Large ribosomal subunit protein uL4B (rpl401) in Schizosaccharomyces pombe

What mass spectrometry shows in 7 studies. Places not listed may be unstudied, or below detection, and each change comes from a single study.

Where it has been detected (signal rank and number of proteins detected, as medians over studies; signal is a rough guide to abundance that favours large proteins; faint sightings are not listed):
* cultured cells | #220 of 1800 (4 studies, 25 to 460)

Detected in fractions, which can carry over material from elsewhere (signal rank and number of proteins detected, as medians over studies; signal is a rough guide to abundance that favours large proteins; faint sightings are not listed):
* cultured cells, culture medium | #400 of 2800 (1 study)

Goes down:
* Schizosaccharomyces pombe whole-cell lysates | phosphate-free medium for 4 h vs before starvation | 1.5x
* Schizosaccharomyces pombe whole-cell lysates | phosphate-free medium for 8 h vs before starvation | 2.7x
* Schizosaccharomyces pombe whole-cell lysates | phosphate-free medium for 12 h vs before starvation | 3.4x
* Schizosaccharomyces pombe whole-cell lysates | phosphate-free medium for 24 h vs before starvation | 4.9x
* culture medium of Schizosaccharomyces pombe cells grown in defined synthetic medium for 12 h | phosphate starvation for 12 h vs phosphate-replete medium | 2x (n=3)

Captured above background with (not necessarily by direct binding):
* anti-GFP pull-downs from fission yeast cells | Hap2-GFP pull-down vs untagged control | 2.8x (n=3)